PCOLCE2 (Procollagen C-endopeptidase enhancer 2), Equus caballus

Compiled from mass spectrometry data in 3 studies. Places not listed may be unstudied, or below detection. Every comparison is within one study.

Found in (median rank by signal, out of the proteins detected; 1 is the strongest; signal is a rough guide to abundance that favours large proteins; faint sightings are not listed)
- articular cartilage	rank 99 of 3000 (1 study)
- deep digital flexor tendon	rank 250 of 3900 (1 study)
- synovial fluid	rank 110 of 670 (1 study)
- superficial digital flexor tendon	rank 440 of 4600 (1 study)
- common digital extensor tendon	rank 1500 of 3800 (1 study)

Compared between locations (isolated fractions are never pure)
- Equus caballus; deep digital flexor tendon vs common digital extensor tendon: 11× higher (n=19)
- Equus caballus; superficial digital flexor tendon vs common digital extensor tendon: 5.5× higher (n=19)